Title: Homo sapiens Tyrosine-protein kinase HCK (HCK)

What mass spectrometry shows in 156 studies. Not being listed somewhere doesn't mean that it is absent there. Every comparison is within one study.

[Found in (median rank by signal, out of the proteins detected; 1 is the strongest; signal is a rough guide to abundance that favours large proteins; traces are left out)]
- intermediate monocytes: #240 of 4100 (1 study)
- naive B cells: #190 of 1800 (1 study)
- blood neutrophils: #340 of 3500 (10 studies, middle half 280 to 550)
- monocytes (Homo sapiens with Zika virus): #340 of 2800 (1 study)
- low-density neutrophils: #400 of 3200 (1 study)
- iPSC-derived microglia: #480 of 4800 (4 studies, 210 to 1000)
- sputum: #440 of 2600 (1 study)
- neutrophils: #480 of 3100 (4 studies, 260 to 960)
- iPSC-derived macrophages: #650 of 5300 (3 studies, 460 to 900)
- monocytes: #550 of 2900 (4 studies, 310 to 920)
- mature monocyte-derived dendritic cells: #640 of 3800 (1 study)
- monocyte-derived macrophages: #730 of 5000 (8 studies, middle half 470 to 830)
- decidua: #500 of 1900 (1 study)
- monocyte-derived mature dendritic cells: #760 of 3900 (1 study)
- microglia: #1100 of 7200 (1 study)
- temporal lobe: #860 of 3800 (1 study)
- saliva: #500 of 1000 (1 study)
- parietal cortex: #940 of 3700 (1 study)
- MV4-11 cells: #1200 of 6300 (6 studies, 480 to 5400)
- macrophages: #970 of 3600 (2 studies, 830 to 1100)
- bronchoalveolar lavage fluid: #970 of 3200 (2 studies, 690 to 1200)
- gingival crevicular fluid (Homo sapiens with microbial community): #870 of 2500 (1 study)
- mature monocyte-derived dendritic cells (Homo sapiens with human herpesvirus 2): #1100 of 3800 (1 study)
- circulating osteoprogenitor cells: #960 of 2900 (1 study)
- mature monocyte-derived dendritic cells (Homo sapiens with human herpesvirus 1): #1100 of 3800 (1 study)
- sonicate fluid: #990 of 2700 (1 study)
- U1 cells (Homo sapiens with Human immunodeficiency virus 1): #1600 of 6400 (1 study)
- monocyte-derived mature dendritic cells (Homo sapiens with Human alphaherpesvirus 2): #1300 of 3900 (1 study)
- monocyte-derived mature dendritic cells (Homo sapiens with Human alphaherpesvirus 1): #1300 of 3900 (1 study)
- B cells: #1400 of 4400 (2 studies, 1200 to 1600)
- NIH:OVCAR-3 cells: #1500 of 4900 (1 study)
- placenta: #1100 of 2500 (1 study)
- AML blasts: #1600 of 5800 (2 studies, 1400 to 1900)
- peripheral blood AML blasts: #1600 of 5500 (1 study)
- MOLM-13 cells: #1700 of 5800 (3 studies, 860 to 5600)
- peripheral blood mononuclear cells: #1700 of 5900 (5 studies, 700 to 2800)
- occipital cortex: #1400 of 3800 (1 study)
- appendix: #1000 of 2000 (1 study)
- medulla oblongata: #1400 of 2900 (1 study)
- head and neck squamous cell carcinoma tumor: #2500 of 9200 (1 study)
- epithelium overlying fibroblastic foci: #1300 of 2500 (1 study)
- drain fluid: #990 of 1500 (1 study)
- ES-2 cells: #1800 of 4800 (1 study)
- peripheral blood leukemia cells: #2000 of 5600 (3 studies, 1700 to 2200)
- tonsil: #1600 of 3600 (2 studies, 1400 to 1900)
- AML cells: #2100 of 5800 (2 studies, 1300 to 2900)
- kidney: #1900 of 4600 (2 studies, 500 to 3300)
- ML-2 cells: #2100 of 5800 (1 study)
- JHOC-5 cells: #2000 of 5100 (1 study)
- acute myeloid leukemia cells: #1900 of 4300 (1 study)
- A2780 cells: #2100 of 4900 (1 study)
- NB4 cells: #1900 of 3800 (1 study)
- spleen: #1700 of 3200 (1 study)
- testis: #1400 of 2000 (1 study)
- thrombus: #1500 of 2300 (1 study)
- CD34+ hematopoietic stem/progenitor cells: #2500 of 7000 (1 study)
- vertebra bone marrow: #2300 of 5400 (1 study)
- colon: #1900 of 3500 (2 studies, 1400 to 2300)
- EOL-1 cells: #2400 of 5900 (1 study)
- MUTZ-3 cells: #2000 of 4200 (1 study)
- liver metastasis: #2600 of 7000 (1 study)
- pelvis: #2300 of 5400 (1 study)
- U937 cells: #2400 of 5400 (6 studies, 1300 to 2700)
- myocardium: #2600 of 6000 (1 study)
- pelvis bone marrow: #2500 of 5500 (1 study)
- brain: #2100 of 3800 (1 study)
- lung: #2900 of 7300 (4 studies, 1400 to 3100)
- SKM-1 cells: #2700 of 6000 (1 study)
- CaOV3 cells: #2500 of 5000 (1 study)
- THP-1 cells: #2700 of 5900 (11 studies, middle half 1800 to 3000)
- vertebra: #2700 of 5700 (1 study)
- tumor-associated macrophages: #2400 of 4700 (2 studies, 470 to 4400)
- mobilized peripheral blood CD34+ cells: #3300 of 8300 (1 study)
- pancreatic tumor: #3300 of 8200 (2 studies, 2500 to 4100)
- OCI-AML2 cells: #2700 of 5200 (2 studies, 2200 to 3100)
- THP-1 cells (Homo sapiens with Semliki Forest virus): #2700 of 4900 (1 study)
- lung tumor: #3100 of 6600 (3 studies, 2600 to 3700)
- 3D bone model: #2200 of 3300 (1 study)
- adrenal gland: #2400 of 3600 (1 study)
- IGROV1 cells: #2900 of 5200 (1 study)
- HMy2.C1R cells: #3500 of 7700 (1 study)
- SK-N-BE(2) cells: #3500 of 7600 (1 study)
- endometrium: #2600 of 4000 (1 study)
- carotid atherosclerotic plaque: #2700 of 4400 (1 study)
- OCI-AML5 cells: #3200 of 5900 (1 study)
- melanoma: #3600 of 7300 (1 study)
- temporal cortex: #3100 of 5300 (1 study)
- JeKo-1 cells: #3200 of 5500 (1 study)
- skull: #3100 of 5100 (1 study)
- bile duct: #3000 of 4600 (1 study)
- metastatic pancreatic ductal adenocarcinoma tumor: #3700 of 7000 (1 study)
- thoracic aorta: #3700 of 6800 (1 study)
- colorectal tumor: #4100 of 8000 (2 studies)
- urinary bladder: #3100 of 4600 (1 study)
- differentiated neural progenitor cells: #3500 of 5900 (1 study)
- leukemic stem/progenitor cells: #4100 of 7800 (1 study)
- jejunal enterocytes: #3700 of 6200 (1 study)
- THP-1 macrophages: #3400 of 4900 (3 studies, 2100 to 3700)
- liver: #3600 of 5600 (5 studies, 2600 to 4600)
- jejunal mucosa: #4000 of 6400 (1 study)
- COR-L24 cells: #4600 of 8500 (1 study)
- LP-1 cells: #4600 of 8100 (1 study)
- MCF-7 cells: #4400 of 7400 (1 study)
- MM1 cells: #4000 of 5900 (1 study)
- PLB-985 cells: #4100 of 5900 (1 study)
- synovial membrane: #4500 of 7000 (1 study)
- breast: #4800 of 7300 (1 study)
- liver sinusoidal endothelial cells: #4700 of 6800 (1 study)
- lymphoma cell lines: #5800 of 9100 (1 study)
- ovarian tumor: #6200 of 8900 (1 study)

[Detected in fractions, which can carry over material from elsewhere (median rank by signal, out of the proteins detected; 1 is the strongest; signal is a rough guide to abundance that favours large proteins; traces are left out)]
- MOLM-14 cells, extracellular vesicles: #610 of 2800 (1 study)
- ascites, extracellular vesicles: #630 of 2900 (1 study)
- P493-6 cells, membranes: #820 of 2700 (1 study)

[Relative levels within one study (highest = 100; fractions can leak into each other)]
- haematopoietic and lymphoid cancer cell lines 100, upper aerodigestive tract cancer cell lines 36, esophagus cancer cell lines 32, thyroid cancer cells 31, down to endometrium cancer cell lines 14
- Kupffer cells 100, liver sinusoidal endothelial cells 2, hepatic stellate cells 1
- MV4-11 cells 100, MOLM-13 cells 71, ML-2 cells 47, EOL-1 cells 38, down to MM6 cells 2
- Kasumi-10 cells 100, REH cells 35, CCRF-SB cells 34, COG-LL-355h cells 25, down to ALL-SIL cells 3
- ES-2 cells 100, NIH:OVCAR-3 cells 88, A2780 cells 82, IGROV1 cells 74, down to CaOV3 cells 47

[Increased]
- human acute myeloid leukaemia cells; TGS1 knockdown vs control shRNA: 3.1× (n=3)
- large extracellular vesicles isolated from blood plasma of healthy adults; 7 days storage vs immediate processing, citrate tube: 6× (n=3)
- engineered cardiac microtissues from human embryonic stem cell-derived cardiomyocytes and fibroblasts; hESC-macrophage engraftment vs no macrophages, day 3: 1.9× (n=7)
- engineered cardiac microtissues from human embryonic stem cell-derived cardiomyocytes and fibroblasts; hESC-macrophage engraftment vs no macrophages, day 14: 1.6× (n=9)
- CD34-positive hematopoietic stem cells from mobilized peripheral blood of healthy donors, expanded in vitro; 14 days on 2D polystyrene vs day 0: 5× (n=4)
- CD34-positive hematopoietic stem cells from mobilized peripheral blood of healthy donors, expanded in vitro; 14 days on 3D PDMS scaffolds vs day 0: 4.6× (n=4)
- macrophages differentiated from human induced pluripotent stem cells; IFNγ plus LPS (48 h) vs untreated: 20× (n=3)
- macrophages differentiated from human induced pluripotent stem cells; IFNγ plus LPS vs IL-4 (48 h): 6.9× (n=3)
- human iPSC-derived microglia-like cells; 1000 nM PTN vs untreated: 1.5× (n=4)
- human MOLM-14 acute myeloid leukemia cells; 100 nM crenolanib vs DMSO control: 1.3× (n=3)
- human OCI-Ly8 diffuse large B cell lymphoma cells; DOT1L inhibitor vs DMSO: 2.2× (n=4)
- human OCI-Ly8 diffuse large B cell lymphoma cells; DOT1L inhibitor plus EZH2 inhibitor vs DMSO: 2.8× (n=4)
- full-thickness skin biopsies from leg wounds of healthy older adults; 2 days after wounding vs 1 day after wounding: 2.4× (n=14)
- full-thickness skin biopsies from leg wounds of healthy older adults; 7 days after wounding vs 1 day after wounding: 2× (n=14)
- sonicate fluid from arthroplasty components removed at revision surgery from people; periprosthetic joint infection vs non-infectious arthroplasty failure: 3.9× (n=24)
- human U1 promonocytic cells latently infected with HIV-1; DON vs untreated: 1.4× (n=3)
- human U937 promonocytic cells; DON vs untreated: 1.5× (n=3)
- human U937 promonocytic cells; DON plus prostratin vs untreated: 1.4× (n=3)
- tissue-engineered human veins; reconditioning with whole blood vs decellularized: 2.1× (n=15)

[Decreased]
- primary B cells isolated from human peripheral blood and cultured; EBV infection (2 days) vs uninfected: 2.7× (n=3)
- primary B cells isolated from human peripheral blood and cultured; EBV infection (4 days) vs uninfected: 4× (n=3)
- primary B cells isolated from human peripheral blood and cultured; EBV infection (7 days) vs uninfected: 6.1× (n=3)
- primary B cells isolated from human peripheral blood and cultured; EBV infection (14 days) vs uninfected: 8.5× (n=3)
- primary B cells isolated from human peripheral blood and cultured; EBV infection (28 days) vs uninfected: 13× (n=3)
- monocyte-derived myeloid cells from healthy human blood donors vs monocytes from healthy human blood donors; M2 macrophages vs monocytes: 1.9× (n=3)
- human NB4 promyelocytic leukemia cells differentiated with ATRA for 7 days; SKAP2 knockout vs wild type: 2.9× (n=3)
- membrane proteins enriched by Triton X-114 phase separation from human P493-6 cells; 100 nM IMP1088 for 18 h vs DMSO: 1.7× (n=4)
- sputum of adults and adolescents; primary ciliary dyskinesia vs cystic fibrosis before therapy: 2.2× (n=29)
- sputum of people with cystic fibrosis; ELX/TEZ/IVA treatment vs baseline before treatment: 1.8× (n=23)

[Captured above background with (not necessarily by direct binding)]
- anti-FLAG pull-downs from human HCT116 cells; FLAG-HCK pull-down vs empty vector pull-down: 11× (n=6)
- anti-FLAG pull-downs from human HKE3 cells; FLAG-HCK pull-down vs empty vector pull-down: 23× (n=6)
- anti-galectin-9 immunoprecipitates from human monocyte-derived dendritic cells vs anti-IgG isotype control immunoprecipitates from human monocyte-derived dendritic cells; galectin-9 IP vs isotype IgG IP: 2.6× (n=3)
- streptavidin pull-downs from human MV4-11 cells; XO44 probe vs DMSO without probe: 25× (n=2)
- XO44 probe pull-downs from human MV4-11 cells; XO44 probe vs no-probe vehicle: 36× (n=2)
- XO44 probe pull-downs from human MV4-11 cells; XO44 probe vs no probe: 28× (n=2)
- XO44 probe pull-downs from human MV4-11 cells; 1 µM XO44 probe vs no probe (DMSO only): 14× (n=2)

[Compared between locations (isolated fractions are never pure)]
- archival FFPE triple-negative breast cancer tissue, laser-microdissected cellular neighborhoods; immune-enriched vs tumor-enriched cellular neighborhood: quantified only in immune-enriched (n=4)
- Homo sapiens; KURAMOCHI vs NIHOVCAR3 cells: quantified only in NIHOVCAR3 (n=6)
- Homo sapiens; KURAMOCHI vs CAOV3 cells: quantified only in CAOV3 (n=6)
- Homo sapiens; low-density vs normal-density neutrophils, both from G-CSF-treated donors: 2.6× lower (n=6)

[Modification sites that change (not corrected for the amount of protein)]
- K124 ubiquitination (GlyGly on lysine) (P08631): human TMD8 B-cell lymphoma cells expressing analog-sensitive CSK-T266G; 3-IB-PP1 (5 min) vs DMSO: 15× higher (n=3)
- K147 ubiquitination (GlyGly on lysine) (P08631): human TMD8 B-cell lymphoma cells; CSK inhibitor (5 min) vs DMSO: 3.5× higher (n=2)
- K147 ubiquitination (GlyGly on lysine) (P08631): human TMD8 B-cell lymphoma cells expressing analog-sensitive CSK-T266G; 3-IB-PP1 (5 min) vs DMSO: 7.4× higher (n=3)
- K147 ubiquitination (GlyGly on lysine) (P08631): human TMD8 B-cell lymphoma cells expressing analog-sensitive CSK-T266G; 3-IB-PP1 (15 min) vs DMSO: 5.1× higher (n=3)
- K28 ubiquitination (GlyGly on lysine) (P08631): human TMD8 B-cell lymphoma cells; CSK inhibitor (5 min) vs DMSO: 4.9× higher (n=2)
- K28 ubiquitination (GlyGly on lysine) (P08631): human TMD8 B-cell lymphoma cells expressing analog-sensitive CSK-T266G; 3-IB-PP1 (5 min) vs DMSO: 4.9× higher (n=3)
- K28 ubiquitination (GlyGly on lysine) (P08631): human TMD8 B-cell lymphoma cells expressing analog-sensitive CSK-T266G; 3-IB-PP1 (15 min) vs DMSO: 3.8× higher (n=3)
- K326 ubiquitination (GlyGly on lysine) (P08631): human TMD8 B-cell lymphoma cells expressing analog-sensitive CSK-T266G; 3-IB-PP1 (5 min) vs DMSO: 8.5× higher (n=3)
- K326 ubiquitination (GlyGly on lysine) (P08631): human TMD8 B-cell lymphoma cells expressing analog-sensitive CSK-T266G; 3-IB-PP1 (15 min) vs DMSO: 4.2× higher (n=3)
- K396 ubiquitination (GlyGly on lysine) (P08631): human TMD8 B-cell lymphoma cells; CSK inhibitor (5 min) vs DMSO: 2.9× higher (n=2)
- K60 ubiquitination (GlyGly on lysine) (P08631): human TMD8 B-cell lymphoma cells; CSK inhibitor (5 min) vs DMSO: 4.9× higher (n=2)
- K60 ubiquitination (GlyGly on lysine) (P08631): human TMD8 B-cell lymphoma cells expressing analog-sensitive CSK-T266G; 3-IB-PP1 (5 min) vs DMSO: 3.5× higher (n=3)
- K60 ubiquitination (GlyGly on lysine) (P08631): human TMD8 B-cell lymphoma cells expressing analog-sensitive CSK-T266G; 3-IB-PP1 (15 min) vs DMSO: 2.1× higher (n=3)
- S211 phosphorylation (P08631): human BL-2 Burkitt lymphoma cells; 30 min anti-IgM stimulation vs unstimulated, both with DMSO solvent: 1.3× higher (n=2)
- S261 phosphorylation (P08631): human BL-2 Burkitt lymphoma cells; 30 min anti-IgM stimulation vs unstimulated, both with DMSO solvent: 2.3× higher (n=2)
- S38 phosphorylation (P08631): human BL-2 Burkitt lymphoma cells; 30 min anti-IgM stimulation vs unstimulated, both with DMSO solvent: 2.1× higher (n=2)
- T36 phosphorylation (P08631): human BL-2 Burkitt lymphoma cells; 30 min anti-IgM stimulation vs unstimulated, both with DMSO solvent: 1.4× higher (n=2)
- Y209 tyrosine phosphorylation (P08631): human DOHH2 B-cell lymphoma cells; CSK inhibitor (15 min) vs DMSO: 2.6× higher (n=3)
- Y209 tyrosine phosphorylation (P08631): human DOHH2 B-cell lymphoma cells; CSK inhibitor (120 min) vs DMSO: 1.6× higher (n=3)
- Y209 tyrosine phosphorylation (P08631): human HBL1 B-cell lymphoma cells; CSK inhibitor (120 min) vs DMSO: 3× lower (n=3)
- Y209 tyrosine phosphorylation (P08631): human TMD8 B-cell lymphoma cells; CSK inhibitor (120 min) vs DMSO: 2× lower (n=3)
- Y226 tyrosine phosphorylation (P08631): human TMD8 B-cell lymphoma cells expressing analog-sensitive CSK-T266G; 3-IB-PP1 (15 min) vs DMSO: 1.8× higher (n=2)
- Y281 tyrosine phosphorylation (P08631): human TMD8 B-cell lymphoma cells; CSK inhibitor (15 min) vs DMSO: 1.6× lower (n=3)
- Y330 tyrosine phosphorylation (P08631): human HBL1 B-cell lymphoma cells; CSK inhibitor (120 min) vs DMSO: 1.5× lower (n=3)
- Y330 tyrosine phosphorylation (P08631): human TMD8 B-cell lymphoma cells expressing analog-sensitive CSK-T266G; 3-IB-PP1 (15 min) vs DMSO: 2.3× higher (n=2)
- Y330 tyrosine phosphorylation (P08631): human TMD8 B-cell lymphoma cells; CSK inhibitor (120 min) vs DMSO: 1.6× lower (n=3)
- Y411 phosphotyrosine (P08631): washed blood platelets from healthy adult volunteers; CRP-XL (10 µg/ml, 5 min) vs resting: 1.4× lower (n=5)
- Y487 tyrosine phosphorylation (P08631): human TMD8 B-cell lymphoma cells; CSK inhibitor (15 min) vs DMSO: 2.1× lower (n=3)
- Y51 tyrosine phosphorylation (P08631): human HBL1 B-cell lymphoma cells; CSK inhibitor (120 min) vs DMSO: 3.6× lower (n=3)
- Y51 tyrosine phosphorylation (P08631): human TMD8 B-cell lymphoma cells expressing analog-sensitive CSK-T266G; 3-IB-PP1 (15 min) vs DMSO: 3.5× higher (n=2)
- Y51 tyrosine phosphorylation (P08631): human TMD8 B-cell lymphoma cells; CSK inhibitor (15 min) vs DMSO: 2.6× higher (n=3)
- Y522 tyrosine phosphorylation (P08631): human DOHH2 B-cell lymphoma cells; CSK inhibitor (120 min) vs DMSO: 1.7× lower (n=3)
- Y522 tyrosine phosphorylation (P08631): human HBL1 B-cell lymphoma cells; CSK inhibitor (15 min) vs DMSO: 4.9× lower (n=3)
- Y522 tyrosine phosphorylation (P08631): human HBL1 B-cell lymphoma cells; CSK inhibitor (120 min) vs DMSO: 8.4× lower (n=3)
- Y522 tyrosine phosphorylation (P08631): human TMD8 B-cell lymphoma cells expressing analog-sensitive CSK-T266G; 3-IB-PP1 (15 min) vs DMSO: 2.7× lower (n=2)
- Y522 tyrosine phosphorylation (P08631): human TMD8 B-cell lymphoma cells expressing analog-sensitive CSK-T266G; 3-IB-PP1 (120 min) vs DMSO: 3.4× lower (n=2)
- Y522 tyrosine phosphorylation (P08631): human TMD8 B-cell lymphoma cells; CSK inhibitor (15 min) vs DMSO: 3.6× lower (n=3)
- Y522 tyrosine phosphorylation (P08631): human TMD8 B-cell lymphoma cells; CSK inhibitor (120 min) vs DMSO: 5.6× lower (n=3)